Title: Secretome of term human placental explants exposed to titanium dioxide nanoparticles

Term placental explants were exposed for 48 h to 15 nm titanium dioxide (TiO2) nanoparticles at 25 µg/mL. The particles were pre-coated with albumin, which was then washed away, and the medium contained no added albumin. Conditioned medium was cleared of cells and particles by centrifugation and compared with medium from untreated explants, mostly from the same placentas.

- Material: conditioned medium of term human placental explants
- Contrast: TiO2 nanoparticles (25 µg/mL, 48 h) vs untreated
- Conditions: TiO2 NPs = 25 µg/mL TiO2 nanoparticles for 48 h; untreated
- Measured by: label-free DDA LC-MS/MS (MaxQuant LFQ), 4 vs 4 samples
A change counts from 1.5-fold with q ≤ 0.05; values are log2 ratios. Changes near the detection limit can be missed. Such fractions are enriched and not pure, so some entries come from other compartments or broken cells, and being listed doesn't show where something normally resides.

Of 448 proteins compared, none was higher and 10 lower in “TiO2 NPs” than in “untreated”.

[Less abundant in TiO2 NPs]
ANXA1 (Annexin A1) [P04083]: -2.0, 4/4 agree, q=0.02; ANXA2/ANXA2P2 (Annexin A2) [P07355]: -1.9, 4/4 agree, q=0.02.

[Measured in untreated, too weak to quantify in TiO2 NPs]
ANXA6 (Annexin A6) [P08133]: 4/4 replicates; SLC2A1 (Solute carrier family 2, facilitated glucose transporter member 1) [P11166]: 4/4 replicates; RPLP2 (Large ribosomal subunit protein P2) [P05387]: 4/4 replicates; AHNAK (Neuroblast differentiation-associated protein AHNAK) [Q09666]: 4/4 replicates; SLC3A2 (Amino acid transporter heavy chain SLC3A2) [P08195]: 4/4 replicates; CAPN6 (Calpain-6) [Q9Y6Q1]: 4/4 replicates; LAMP1 (Lysosome-associated membrane glycoprotein 1) [P11279]: 4/4 replicates; VSIR (V-type immunoglobulin domain-containing suppressor of T-cell activation) [Q9H7M9]: 4/4 replicates.

Almost every change is a loss of membrane and vesicle-associated proteins. Annexins A1 and A2 fell, and annexin A6, the transporters SLC2A1 and SLC3A2, AHNAK, LAMP1 and the immune checkpoint protein VSIR were not detected in treated media. These are characteristic of trophoblast plasma membrane and extracellular vesicles, so the result bears on vesicle shedding more than on classical secretion.